PALM2-AKAP2, PALM2-AKAP2 readthrough in Homo sapiens

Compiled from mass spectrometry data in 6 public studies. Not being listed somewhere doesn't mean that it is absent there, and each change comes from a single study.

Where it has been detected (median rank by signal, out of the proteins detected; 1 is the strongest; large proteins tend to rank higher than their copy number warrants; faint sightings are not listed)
  LM2 cells [no. 840 of 7400 (1 study)]
  MEL202 R625G-DEG cells [no. 2300 of 7900 (1 study)]
  SUM159PT cells [no. 3000 of 7200 (1 study)]
  GSC456 glioblastoma stem cells [no. 4900 of 7000 (1 study)]

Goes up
  differentiated polarized monolayers of human ARPE-19 cells | LPS (24 h) vs untreated | 1.4× (n=3)
  human K029A melanoma cells | chronic BRAF-inhibitor resistant vs parental, both DMSO-treated | 5.7× (n=3)